Title: BT_4339 Glutamine synthetase, Bacteroides thetaiotaomicron

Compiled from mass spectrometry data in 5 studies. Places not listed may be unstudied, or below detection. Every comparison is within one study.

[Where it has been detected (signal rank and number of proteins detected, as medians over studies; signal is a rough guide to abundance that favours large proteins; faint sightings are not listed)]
* cultured cells | #920 of 1900 (4 studies, 280 to 1100)
* cultured cells (Bacteroides thetaiotaomicron with Agathobacter rectalis) | #1100 of 2000 (1 study)

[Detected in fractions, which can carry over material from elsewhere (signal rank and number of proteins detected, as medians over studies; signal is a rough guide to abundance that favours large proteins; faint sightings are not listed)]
* cultured cells, membranes | #860 of 3200 (1 study)